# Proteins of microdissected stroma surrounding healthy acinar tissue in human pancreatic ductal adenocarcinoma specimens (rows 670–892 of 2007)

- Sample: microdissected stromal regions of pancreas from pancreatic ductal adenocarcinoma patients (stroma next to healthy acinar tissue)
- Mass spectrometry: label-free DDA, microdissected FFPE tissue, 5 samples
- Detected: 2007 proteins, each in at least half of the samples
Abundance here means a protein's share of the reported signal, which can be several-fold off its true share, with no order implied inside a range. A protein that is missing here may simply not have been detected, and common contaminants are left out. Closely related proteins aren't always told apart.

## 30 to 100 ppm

| Symbol | Protein id |
| --- | --- |
| A2ML1 | A8K2U0 |
| ABCE1 | P61221 |
| ACAA2 | P42765 |
| ACIN1 | Q9UKV3 |
| AIFM1 | O95831 |
| ALDH18A1 | P54886 |
| ALDH7A1 | P49419 |
| ALYREF | Q86V81 |
| AMY2A | P04746 |
| APEH | P13798 |
| APOC1 | P02654 |
| ARGLU1 | Q9NWB6 |
| ARHGDIA | P52565 |
| ARPC3 | O15145 |
| ASAH1 | Q13510 |
| ASPN | Q9BXN1 |
| ATP5F1D | P30049 |
| ATP5PO | P48047 |
| ATP6V1B2 | P21281 |
| CAMP | P49913 |
| CAPNS1 | P04632 |
| CAST | P20810 |
| CCAR2 | Q8N163 |
| CCT7 | Q99832 |
| CD74 | P04233 |
| CDC37 | Q16543 |
| CEACAM6 | P40199 |
| CELA2A | P08217 |
| CELA3A | P09093 |
| CFTR | P13569 |
| CGN | Q9P2M7 |
| CHCHD3 | Q9NX63 |
| CMA1 | P23946 |
| CNP | P09543 |
| COL16A1 | Q07092 |
| COL5A1 | P20908 |
| COL5A2 | P05997 |
| COMP | P49747 |
| COPG1 | Q9Y678 |
| COX4I1 | P13073 |
| CPE | P16870 |
| CPPED1 | Q9BRF8 |
| CRAT | P43155 |
| CRIP2 | P52943 |
| CRYL1 | Q9Y2S2 |
| CSE1L | P55060 |
| CSTB | P04080 |
| CTRL | P40313 |
| CTSC | P53634 |
| CUL3 | Q13618 |
| CYB5A | P00167 |
| CYBB | P04839 |
| CYCS | P99999 |
| DAD1 | P61803 |
| DARS1 | P14868 |
| DDAH1 | O94760 |
| DDX5 | P17844 |
| DLD | P09622 |
| DLST | P36957 |
| DNAJB11 | Q9UBS4 |
| DNM2 | P50570 |
| DPM1 | O60762 |
| EFEMP1 | Q12805 |
| EHD4 | Q9H223 |
| EIF2S3 | P41091 |
| EIF3E | P60228 |
| EIF4E | P06730 |
| EMD | P50402 |
| EML4 | Q9HC35 |
| ENAH | Q8N8S7 |
| EPPK1 | P58107 |
| ERO1A | Q96HE7 |
| ESYT1 | Q9BSJ8 |
| EWSR1 | Q01844 |
| F2 | P00734 |
| FAF2 | Q96CS3 |
| FARSB | Q9NSD9 |
| FH | P07954 |
| FHL1 | Q13642 |
| FHL2 | Q14192 |
| FKBP10 | Q96AY3 |
| FUS | P35637 |
| GALE | Q14376 |
| GATD3B | A0A0B4J2D5 |
| GNAI3 | P08754 |
| GNB1 | P62873 |
| GOT1 | P17174 |
| GSPT1 | P15170 |
| H1-10 | Q92522 |
| HADH | Q16836 |
| HEBP1 | Q9NRV9 |
| HKDC1 | Q2TB90 |
| HM13 | Q8TCT9 |
| HNRNPA0 | Q13151 |
| HNRNPF | P52597 |
| HNRNPUL2 | Q1KMD3 |
| HPR | P00739 |
| HSD17B10 | Q99714 |
| HSDL2 | Q6YN16 |
| HSPA4 | P34932 |
| HSPE1 | P61604 |
| IDH3A | P50213 |
| IGHV3-7 | P01780 |
| IGKV3-20 | P01619 |
| ILK | Q13418 |
| INF2 | Q27J81 |
| IPO9 | Q96P70 |
| ISG15 | P05161 |
| ISLR | O14498 |
| ITGB1 | P05556 |
| KHSRP | Q92945 |
| KIAA1217 | Q5T5P2 |
| KIF5B | P33176 |
| KNG1 | P01042 |
| LAMA4 | Q16363 |
| LAMB2 | P55268 |
| LMAN2 | Q12907 |
| LSM6 | P62312 |
| LSP1 | P33241 |
| LTA4H | P09960 |
| LUC7L2 | Q9Y383 |
| MACROH2A1 | O75367 |
| MAN1A1 | P33908 |
| MARS1 | P56192 |
| MNDA | P41218 |
| MRC2 | Q9UBG0 |
| MTDH | Q86UE4 |
| MTHFD1 | P11586 |
| MYL9 | P24844 |
| MYO18A | Q92614 |
| NAGK | Q9UJ70 |
| NAMPT | P43490 |
| NAP1L4 | Q99733 |
| NCCRP1 | Q6ZVX7 |
| NDUFS1 | P28331 |
| NEK9 | Q8TD19 |
| NEXN | Q0ZGT2 |
| NIPSNAP2 | O75323 |
| NME2 | P22392 |
| NPEPL1 | Q8NDH3 |
| NSF | P46459 |
| NUCKS1 | Q9H1E3 |
| NUDC | Q9Y266 |
| OLA1 | Q9NTK5 |
| OLFML3 | Q9NRN5 |
| P0DOX2 | P0DOX2 |
| PABPC4 | Q13310 |
| PCBP2 | Q15366 |
| PCCA | P05165 |
| PCK2 | Q16822 |
| PCMT1 | P22061 |
| PCYOX1 | Q9UHG3 |
| PDHA1 | P08559 |
| PDIA5 | Q14554 |
| PDXDC1 | Q6P996 |
| PEPD | P12955 |
| PGM2 | Q96G03 |
| PHLDB1 | Q86UU1 |
| PICALM | Q13492 |
| PLIN3 | O60664 |
| PLOD3 | O60568 |
| PMM2 | O15305 |
| PPP2CB | P62714 |
| PRKAR2A | P13861 |
| PRPF8 | Q6P2Q9 |
| PSMB1 | P20618 |
| PSMB4 | P28070 |
| PSMB7 | Q99436 |
| PSMD2 | Q13200 |
| PSMD3 | O43242 |
| PTPA | Q15257 |
| RAB1B | Q9H0U4 |
| RBM4 | Q9BWF3 |
| RBMX | P38159 |
| RCN1 | Q15293 |
| RNPEP | Q9H4A4 |
| RPL12 | P30050 |
| RPL18A | Q02543 |
| RPL27 | P61353 |
| RPL29 | P47914 |
| RPLP2 | P05387 |
| RPS15 | P62841 |
| RPS23 | P62266 |
| RPS26 | P62854 |
| RTRAF | Q9Y224 |
| RUVBL2 | Q9Y230 |
| S100A13 | Q99584 |
| SEC24D | O94855 |
| SERPINB6 | P35237 |
| SERPIND1 | P05546 |
| SET | Q01105 |
| SF3B1 | O75533 |
| SKIC8 | Q9GZS3 |
| SLC25A13 | Q9UJS0 |
| SNTB2 | Q13425 |
| SOD3 | P08294 |
| SRP68 | Q9UHB9 |
| SRRM2 | Q9UQ35 |
| SRSF2 | Q01130 |
| SSR1 | P43307 |
| SSR4 | P51571 |
| STOM | P27105 |
| STRAP | Q9Y3F4 |
| STXBP2 | Q15833 |
| SUB1 | P53999 |
| SUCLA2 | Q9P2R7 |
| SUN2 | Q9UH99 |
| SWAP70 | Q9UH65 |
| SYNCRIP | O60506 |
| SYNGR2 | O43760 |
| TMEM214 | Q6NUQ4 |
| TNKS1BP1 | Q9C0C2 |
| TNS1 | Q9HBL0 |
| TRIM28 | Q13263 |
| TUBB6 | Q9BUF5 |
| TWF1 | Q12792 |
| TWF2 | Q6IBS0 |
| UBA2 | Q9UBT2 |
| UBE2D3 | P61077 |
| UBE2L3 | P68036 |
| UBE2N | P61088 |
| UCHL3 | P15374 |
| ZYX | Q15942 |